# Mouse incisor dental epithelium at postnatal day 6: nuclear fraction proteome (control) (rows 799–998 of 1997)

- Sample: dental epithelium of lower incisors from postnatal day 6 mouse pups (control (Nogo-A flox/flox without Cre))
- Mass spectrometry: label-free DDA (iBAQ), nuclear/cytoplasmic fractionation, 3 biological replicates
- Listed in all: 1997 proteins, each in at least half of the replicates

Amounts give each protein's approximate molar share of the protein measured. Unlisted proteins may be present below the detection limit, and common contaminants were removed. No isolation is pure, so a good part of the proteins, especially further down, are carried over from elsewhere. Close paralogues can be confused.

rank,gene,protein_name,abundance (ppm),found_in,annotated_in
799,Clint1,Clathrin interactor 1,72,3/3,cytoplasm and perinuclear region
800,Slc44a2,Choline transporter-like protein 2,72,3/3,cell membrane and mitochondrion
801,Ddx5,Probable ATP-dependent RNA helicase DDX5,72,3/3,nucleus and nucleolus
802,Edf1,Endothelial differentiation-related factor 1,72,3/3,cytoplasm and nucleus
803,P4ha1,Prolyl 4-hydroxylase subunit alpha-1,72,3/3,endoplasmic reticulum
804,Gorasp1,Golgi reassembly-stacking protein 1,72,3/3,Golgi
805,H2-Aa,"H-2 class II histocompatibility antigen, A-U alpha chain",71,3/3,membrane
806,Nt5c,"5'(3')-deoxyribonucleotidase, cytosolic type",71,3/3,cytoplasm
807,Blvrb,Flavin reductase (NADPH),71,3/3,cytoplasm
808,Aldh7a1,Alpha-aminoadipic semialdehyde dehydrogenase,71,3/3,cytoplasm and cytosol
809,Dcps,m7GpppX diphosphatase,71,3/3,cytoplasm and nucleus
810,Tbcb,Tubulin-folding cofactor B,71,3/3,cytoplasm and cytoskeleton
811,Synj2bp,Synaptojanin-2-binding protein,71,3/3,mitochondrion and cytoplasm
812,Susd2,Sushi domain-containing protein 2,70,3/3,cell membrane
813,Acaa1a/Acaa1b,"3-ketoacyl-CoA thiolase A, peroxisomal",70,3/3,peroxisome
814,Pgls,6-phosphogluconolactonase,70,3/3,cytoplasm
815,Psmb2,Proteasome subunit beta type-2,70,3/3,cytoplasm and nucleus
816,Lxn,Latexin,70,3/3,cytoplasm
817,Eloc,Elongin-C,70,3/3,nucleus
818,Fut11,GDP-fucose protein O-fucosyltransferase 4,69,3/3,endoplasmic reticulum
819,Rpl6,Large ribosomal subunit protein eL6,69,3/3,cytoplasm and cytosol
820,Snrpg,Small nuclear ribonucleoprotein G,68,3/3,cytoplasm and cytosol
821,Tmed1,Transmembrane emp24 domain-containing protein 1,68,3/3,cell membrane and endoplasmic reticulum
822,Tceal3/Tceal5,Transcription elongation factor A protein-like 3,68,3/3,nucleus
823,Itm2b,Integral membrane protein 2B,68,3/3,Golgi and cell membrane
824,Fkbp3,Peptidyl-prolyl cis-trans isomerase FKBP3,68,3/3,nucleus
825,Twf1,Twinfilin-1,67,3/3,cytoplasm and cytoskeleton
826,Aoc3,Amine oxidase [copper-containing] 3,67,3/3,cell membrane
827,Mcam,Cell surface glycoprotein MUC18,67,3/3,membrane
828,Col1a2,Collagen alpha-2(I) chain,66,3/3,secreted and extracellular space
829,Uqcrb,Cytochrome b-c1 complex subunit 7,66,3/3,mitochondrion
830,Rpl37a,Large ribosomal subunit protein eL43,66,3/3,cytoplasm
831,Fetub,Fetuin-B,66,3/3,secreted
832,Znf185,Zinc finger protein 185,66,3/3,cytoplasm and cytoskeleton
833,Myef2,Myelin expression factor 2,65,3/3,nucleus
834,Pla2g15,Lysosomal phospholipase A and acyltransferase,65,3/3,secreted and lysosome
835,Itgb5,Integrin beta-5,65,3/3,cell membrane
836,Niban1,Protein Niban 1,65,3/3,cytoplasm and membrane
837,Rcn2,Reticulocalbin-2,65,3/3,endoplasmic reticulum
838,Prcp,Lysosomal Pro-X carboxypeptidase,64,3/3,lysosome
839,Decr1,"2,4-dienoyl-CoA reductase [(3E)-enoyl-CoA-producing], mitochondrial",64,3/3,mitochondrion
840,Nup98,Nuclear pore complex protein Nup98-Nup96,63,3/3,nucleus and nuclear pore complex
841,Cstb,Cystatin-B,63,3/3,cytoplasm
842,Myl3,Myosin light chain 3,63,3/3,
843,Ssbp1,"Single-stranded DNA-binding protein, mitochondrial",63,3/3,mitochondrion
844,Rab23,Ras-related protein Rab-23,62,3/3,cell membrane and cytoplasm
845,Isyna1,Inositol-3-phosphate synthase 1,62,3/3,cytoplasm
846,Lrrc59,Leucine-rich repeat-containing protein 59,62,3/3,microsome membrane and endoplasmic reticulum
847,Ndufa12,NADH dehydrogenase [ubiquinone] 1 alpha subcomplex subunit 12,61,3/3,mitochondrion
848,Otub1,Ubiquitin thioesterase OTUB1,61,3/3,cytoplasm
849,Grhpr,Glyoxylate reductase/hydroxypyruvate reductase,61,3/3,
850,Acot2/Acot1,"Acyl-coenzyme A thioesterase 2, mitochondrial",61,3/3,mitochondrion
851,Gnaq,Guanine nucleotide-binding protein G(q) subunit alpha,61,3/3,cell membrane and Golgi
852,Slc25a20,Mitochondrial carnitine/acylcarnitine carrier protein,60,3/3,mitochondrion
853,Adh5,Alcohol dehydrogenase class-3,60,3/3,cytoplasm
854,Rcc1,Regulator of chromosome condensation,60,3/3,nucleus and chromosome
855,Ero1a,ERO1-like protein alpha,60,3/3,endoplasmic reticulum and Golgi
856,Pdha1,"Pyruvate dehydrogenase E1 component subunit alpha, somatic form, mitochondrial",60,3/3,mitochondrion
857,Rad23b,UV excision repair protein RAD23 homolog B,60,3/3,nucleus and cytoplasm
858,Rgs10,Regulator of G-protein signaling 10,60,3/3,cytoplasm and cytosol
859,Rpl7,Large ribosomal subunit protein uL30,59,3/3,cytoplasm
860,Icam1,Intercellular adhesion molecule 1,59,3/3,membrane
861,Msra,Mitochondrial peptide methionine sulfoxide reductase,59,3/3,mitochondrion and cytoplasm
862,C1qbp,"Complement component 1 Q subcomponent-binding protein, mitochondrial",59,3/3,mitochondrion and nucleus
863,Tubb2b,Tubulin beta-2B chain,59,2/3,cytoplasm and cytoskeleton
864,Rps15,Small ribosomal subunit protein uS19,59,3/3,cytoplasm
865,Adk,Adenosine kinase,58,3/3,nucleus and cytoplasm
866,Cct8,T-complex protein 1 subunit theta,58,3/3,cytoplasm and cytoskeleton
867,Actc1,"Actin, alpha cardiac muscle 1",58,3/3,cytoplasm and cytoskeleton
868,Itgb3,Integrin beta-3,58,3/3,cell membrane and cell projection
869,Pck2,"Phosphoenolpyruvate carboxykinase [GTP], mitochondrial",58,3/3,mitochondrion
870,Glud1,"Glutamate dehydrogenase 1, mitochondrial",57,3/3,mitochondrion and endoplasmic reticulum
871,Tspan3,Tetraspanin-3,57,3/3,membrane
872,Anp32b,Acidic leucine-rich nuclear phosphoprotein 32 family member B,57,3/3,nucleus
873,Stfa1,Stefin-1,57,3/3,cytoplasm
874,Gpd2,"Glycerol-3-phosphate dehydrogenase, mitochondrial",57,3/3,mitochondrion
875,Cirbp,Cold-inducible RNA-binding protein,57,3/3,nucleus and nucleoplasm
876,Rpl3,Large ribosomal subunit protein uL3,57,3/3,nucleus and nucleolus
877,Ube2i,SUMO-conjugating enzyme UBC9,57,2/3,nucleus and cytoplasm
878,Ehd2,EH domain-containing protein 2,57,3/3,cell membrane and membrane
879,Strap,Serine-threonine kinase receptor-associated protein,56,3/3,cytoplasm and nucleus
880,Atp2b1,Plasma membrane calcium-transporting ATPase 1,56,3/3,cell membrane and basolateral cell membrane
881,Mrc2,C-type mannose receptor 2,56,3/3,membrane
882,Bcat2,"Branched-chain-amino-acid aminotransferase, mitochondrial",56,3/3,mitochondrion
883,Gdi1,Rab GDP dissociation inhibitor alpha,56,3/3,cytoplasm and Golgi
884,Rmdn1,Regulator of microtubule dynamics protein 1,56,3/3,cytoplasm and cytoskeleton
885,Dpp7,Dipeptidyl peptidase 2,56,3/3,lysosome and cytoplasmic vesicle
886,Hm13,Signal peptide peptidase,56,3/3,endoplasmic reticulum and membrane
887,Pfas,Phosphoribosylformylglycinamidine synthase,56,3/3,cytoplasm
888,Dnttip2,Deoxynucleotidyltransferase terminal-interacting protein 2,55,3/3,nucleus and nucleolus
889,Cryl1,Lambda-crystallin homolog,55,3/3,cytoplasm
890,Nudt9,"ADP-ribose pyrophosphatase, mitochondrial",55,3/3,mitochondrion
891,Ttc1,Tetratricopeptide repeat protein 1,55,3/3,
892,Sfxn3,Sideroflexin-3,54,3/3,mitochondrion
893,Dlat,"Dihydrolipoyllysine-residue acetyltransferase component of pyruvate dehydrogenase complex, mitochondrial",54,3/3,mitochondrion
894,Blmh,Bleomycin hydrolase,54,3/3,cytoplasm and cytoplasmic granule
895,Wdr1,WD repeat-containing protein 1,54,3/3,cytoplasm and cytoskeleton
896,Rabac1,Prenylated Rab acceptor protein 1,54,3/3,cell membrane and cytoplasm
897,Efemp1,EGF-containing fibulin-like extracellular matrix protein 1,54,3/3,secreted and extracellular space
898,Atp6v1e1,V-type proton ATPase subunit E 1,54,3/3,apical cell membrane and cytoplasmic vesicle
899,Rpl4,Large ribosomal subunit protein uL4,53,3/3,cytoplasm
900,Sap18,Histone deacetylase complex subunit SAP18,53,3/3,nucleus and cytoplasm
901,Arl8a,ADP-ribosylation factor-like protein 8A,53,3/3,late endosome membrane and lysosome
902,Gpm6b,Neuronal membrane glycoprotein M6-b,52,3/3,membrane and cell membrane
903,Pgam2,Phosphoglycerate mutase 2,52,2/3,
904,Aimp1,Aminoacyl tRNA synthase complex-interacting multifunctional protein 1,52,3/3,nucleus and cytoplasm
905,Celf2,CUGBP Elav-like family member 2,52,3/3,nucleus and cytoplasm
906,Ndrg2,Protein NDRG2,52,3/3,cytoplasm and perinuclear region
907,Fabp3,"Fatty acid-binding protein, heart",52,3/3,cytoplasm
908,Kctd12,BTB/POZ domain-containing protein KCTD12,52,3/3,presynaptic cell membrane and postsynaptic cell membrane
909,Atp5f1c,"ATP synthase F(1) complex subunit gamma, mitochondrial",52,3/3,mitochondrion
910,Grpel1,"GrpE protein homolog 1, mitochondrial",52,3/3,mitochondrion
911,Uchl1,Ubiquitin carboxyl-terminal hydrolase isozyme L1,51,3/3,cytoplasm and endoplasmic reticulum
912,Vapa,Vesicle-associated membrane protein-associated protein A,51,3/3,endoplasmic reticulum and cell membrane
913,Podxl,Podocalyxin,51,3/3,apical cell membrane and cell projection
914,Isca2,"Iron-sulfur cluster assembly 2 homolog, mitochondrial",51,3/3,mitochondrion
915,Ppm1b,Protein phosphatase 1B,51,3/3,cytoplasm and cytosol
916,Ppp1r12a,Protein phosphatase 1 regulatory subunit 12A,51,3/3,cytoplasm and cytoskeleton
917,Arsb,Arylsulfatase B,51,3/3,lysosome and cell surface
918,Ndufb3,NADH dehydrogenase [ubiquinone] 1 beta subcomplex subunit 3,51,3/3,mitochondrion
919,Ddx39b,Spliceosome RNA helicase Ddx39b,51,3/3,nucleus and cytoplasm
920,Slc39a8,Metal cation symporter ZIP8,50,3/3,cell membrane and apical cell membrane
921,Q91V76,Ester hydrolase C11orf54 homolog,50,3/3,nucleus and cytoplasm
922,Siae,Sialate O-acetylesterase,50,3/3,lysosome and cytoplasm
923,Srsf10,Serine/arginine-rich splicing factor 10,50,3/3,nucleus
924,Actn1,Alpha-actinin-1,50,3/3,cytoplasm and cytoskeleton
925,Apoc3,Apolipoprotein C-III,50,2/3,secreted
926,Hnrnpul1,Heterogeneous nuclear ribonucleoprotein U-like protein 1,50,3/3,nucleus
927,Nhlrc3,NHL repeat-containing protein 3,50,3/3,
928,Ergic3,Endoplasmic reticulum-Golgi intermediate compartment protein 3,50,3/3,endoplasmic reticulum and Golgi
929,Dpysl2,Dihydropyrimidinase-related protein 2,50,3/3,cytoplasm and cytosol
930,Get3,ATPase GET3,49,3/3,cytoplasm and endoplasmic reticulum
931,Tor1aip2,Torsin-1A-interacting protein 2,49,3/3,endoplasmic reticulum and nucleus
932,Cox4i1,"Cytochrome c oxidase subunit 4 isoform 1, mitochondrial",49,3/3,mitochondrion
933,Wasf2,Actin-binding protein WASF2,49,3/3,cytoplasm and cytoskeleton
934,Tmx3,Protein disulfide-isomerase TMX3,49,3/3,endoplasmic reticulum
935,Mtdh,Protein LYRIC,49,3/3,endoplasmic reticulum and nucleus
936,Clic4,Chloride intracellular channel protein 4,49,3/3,cytoplasm and cytoskeleton
937,Csrp1,Cysteine and glycine-rich protein 1,49,3/3,nucleus
938,Atp6v1b2,"V-type proton ATPase subunit B, brain isoform",49,3/3,apical cell membrane and melanosome
939,Psip1,PC4 and SFRS1-interacting protein,49,3/3,nucleus
940,Stard5,StAR-related lipid transfer protein 5,48,3/3,
941,Srrm2,Serine/arginine repetitive matrix protein 2,48,3/3,nucleus
942,Fkbp2,Peptidyl-prolyl cis-trans isomerase FKBP2,48,3/3,endoplasmic reticulum
943,Cavin3,Caveolae-associated protein 3,47,3/3,cytoplasm and cytosol
944,Snrpb2,U2 small nuclear ribonucleoprotein B'',47,3/3,nucleus
945,Ppt1,Palmitoyl-protein thioesterase 1,47,3/3,lysosome and secreted
946,Cavin2,Caveolae-associated protein 2,47,3/3,cytoplasm and cytosol
947,Tpp1,Tripeptidyl-peptidase 1,47,3/3,lysosome and melanosome
948,Eif4e,Eukaryotic translation initiation factor 4E,47,3/3,cytoplasm and p-body
949,Txnrd1,"Thioredoxin reductase 1, cytoplasmic",47,3/3,cytoplasm
950,Fdx1,"Adrenodoxin, mitochondrial",47,3/3,mitochondrion
951,P4ha2,Prolyl 4-hydroxylase subunit alpha-2,46,3/3,endoplasmic reticulum
952,Emd,Emerin,46,3/3,nucleus
953,Arpc4,Actin-related protein 2/3 complex subunit 4,46,3/3,cytoplasm and cytoskeleton
954,Dbn1,Drebrin,46,3/3,cytoplasm and cell projection
955,Ap2b1,AP-2 complex subunit beta,46,3/3,cell membrane and membrane
956,Jam3,Junctional adhesion molecule C,46,3/3,cell membrane and cell junction
957,Bpnt2,"Golgi-resident adenosine 3',5'-bisphosphate 3'-phosphatase",46,3/3,Golgi
958,Add1,Alpha-adducin,46,3/3,cytoplasm and cytoskeleton
959,Czib,CXXC motif containing zinc binding protein,45,3/3,
960,Dlst,"Dihydrolipoyllysine-residue succinyltransferase component of 2-oxoglutarate dehydrogenase complex, mitochondrial",45,3/3,mitochondrion and nucleus
961,Prmt1,Protein arginine N-methyltransferase 1,45,3/3,nucleus and nucleoplasm
962,Borcs6,BLOC-1-related complex subunit 6,45,3/3,lysosome
963,Hgs,Hepatocyte growth factor-regulated tyrosine kinase substrate,45,3/3,cytoplasm and early endosome membrane
964,Sh3bgrl,Adapter Sh3bgrl,45,3/3,cytoplasm and cytosol
965,Mapre1,Microtubule-associated protein RP/EB family member 1,45,3/3,cytoplasm and cytoskeleton
966,Kars1,Lysine--tRNA ligase,45,3/3,cytoplasm and cytosol
967,Pgd,"6-phosphogluconate dehydrogenase, decarboxylating",44,3/3,cytoplasm
968,Pdcd6ip,Programmed cell death 6-interacting protein,44,3/3,cytoplasm and cytosol
969,Eif3g,Eukaryotic translation initiation factor 3 subunit G,44,3/3,cytoplasm and nucleus
970,Arfgap1,ADP-ribosylation factor GTPase-activating protein 1,44,3/3,cytoplasm and Golgi
971,Plxnb2,Plexin-B2,44,3/3,cell membrane
972,Sf3a1,Splicing factor 3A subunit 1,44,3/3,nucleus
973,Afp,Alpha-fetoprotein,44,3/3,secreted
974,Ppp1cb,Serine/threonine-protein phosphatase PP1-beta catalytic subunit,44,3/3,cytoplasm and nucleus
975,Srsf9,Serine/arginine-rich splicing factor 9,44,3/3,nucleus
976,Ptges3,Prostaglandin E synthase 3,43,3/3,cytoplasm
977,Hnrnph2,Heterogeneous nuclear ribonucleoprotein H2,43,3/3,nucleus and nucleoplasm
978,Map1b,Microtubule-associated protein 1B,43,3/3,cytoplasm and cytoskeleton
979,Ssb,Lupus La protein homolog,43,3/3,nucleus
980,Fam177a1,Protein FAM177A1,42,3/3,
981,Tcof1,Treacle protein,42,3/3,nucleus and nucleolus
982,Ptk7,Inactive tyrosine-protein kinase 7,42,3/3,membrane and cell junction
983,Chmp4b,Charged multivesicular body protein 4b,42,3/3,cytoplasm and cytosol
984,Nectin2,Nectin-2,42,3/3,cell membrane
985,Sigmar1,Sigma non-opioid intracellular receptor 1,42,2/3,nucleus and cytoplasmic vesicle
986,Cadm4,Cell adhesion molecule 4,42,3/3,membrane
987,Cd276,CD276 antigen,42,3/3,membrane
988,Ctsk,Cathepsin K,42,3/3,lysosome and secreted
989,Rab4b,Ras-related protein Rab-4B,42,3/3,cell membrane and early endosome membrane
990,Sf3b1,Splicing factor 3B subunit 1,42,3/3,nucleus
991,Coq7,"NADPH-dependent 3-demethoxyubiquinone 3-hydroxylase, mitochondrial",42,3/3,mitochondrion
992,Mpz,Myelin protein P0,42,3/3,cell membrane
993,Ca3,Carbonic anhydrase 3,41,3/3,cytoplasm
994,Rae1,mRNA export factor,41,3/3,cytoplasm and nucleus
995,Naca,"Nascent polypeptide-associated complex subunit alpha, muscle-specific form",41,3/3,cytoplasm and nucleus
996,Ndufb10,NADH dehydrogenase [ubiquinone] 1 beta subcomplex subunit 10,41,3/3,mitochondrion
997,Ppm1g,Protein phosphatase 1G,41,3/3,nucleus and membrane
998,Scpep1,Retinoid-inducible serine carboxypeptidase,41,3/3,secreted